Title: Homo sapiens IGHV3-9 (Immunoglobulin heavy variable 3-9)

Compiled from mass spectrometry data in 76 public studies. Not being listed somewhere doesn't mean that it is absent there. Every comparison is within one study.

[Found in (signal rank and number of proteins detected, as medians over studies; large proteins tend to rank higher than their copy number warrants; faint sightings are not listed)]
• follicular fluid [#100 of 980 (1 study)]
• tear fluid [#170 of 2700 (4 studies, 35 to 2000)]
• blood serum [#94 of 420 (10 studies, middle half 81 to 120)]
• drain fluid [#210 of 1500 (1 study)]
• bronchoalveolar lavage fluid [#320 of 2800 (2 studies, 190 to 440)]
• tumor interstitial fluid [#290 of 2200 (1 study)]
• synovial fluid [#86 of 180 (1 study)]
• lymph [#120 of 250 (1 study)]
• blood plasma [#160 of 390 (17 studies, middle half 120 to 180)]
• ovary [#390 of 2300 (1 study)]
• wound fluid [#240 of 750 (1 study)]
• feces [#230 of 610 (1 study)]
• sonicate fluid [#500 of 2700 (1 study)]
• lymph node perfusate [#370 of 1500 (1 study)]
• aqueous humor [#390 of 1500 (2 studies, 97 to 690)]
• skull [#880 of 3300 (1 study)]
• ocular surface [#720 of 1600 (1 study)]
• urine [#850 of 2000 (3 studies, 270 to 940)]
• jejunal mucosa [#1800 of 6400 (1 study)]
• uterine fluid [#1100 of 2400 (1 study)]
• synovial membrane [#2100 of 7000 (1 study)]
• skeletal muscle fibers [#1100 of 1800 (3 studies, 650 to 1300)]
• placenta [#1500 of 2500 (1 study)]
• liver [#2600 of 7000 (3 studies, 2200 to 3800)]
• meninges [#1900 of 3100 (1 study)]
• colorectal tumor [#3500 of 10000 (1 study)]
• adrenal gland [#2100 of 3600 (1 study)]
• jejunal enteroids [#3300 of 6700 (1 study)]
• medulloblastoma [#3900 of 7200 (1 study)]
• myocardium [#3500 of 6000 (1 study)]
• melanoma [#3600 of 6100 (2 studies, 2600 to 4600)]
• head and neck squamous cell carcinoma tumor [#4500 of 9200 (1 study)]

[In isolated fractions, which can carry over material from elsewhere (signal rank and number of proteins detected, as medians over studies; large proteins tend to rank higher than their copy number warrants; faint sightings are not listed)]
• saliva, extracellular vesicles [#87 of 660 (1 study)]
• ascites, soluble fraction [#100 of 380 (1 study)]
• blood plasma, extracellular vesicles [#170 of 740 (3 studies, 150 to 170)]
• ascites, extracellular vesicles [#350 of 1500 (1 study)]
• blood plasma, depleted of abundant proteins [#640 of 2200 (5 studies, 200 to 1200)]

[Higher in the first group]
• urine of human adults | Crohn's disease vs healthy controls | 2.3x (n=50)
• tissue-engineered human veins | reconditioning with whole blood vs decellularized | 8.3x (n=15)

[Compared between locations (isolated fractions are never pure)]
• Homo sapiens ascites | EV-rich SEC fraction vs bulk protein SEC fraction | 5.6x lower (n=12)
• Homo sapiens | subacromial bursa vs supraspinatus tendon | 3.5x lower (n=7)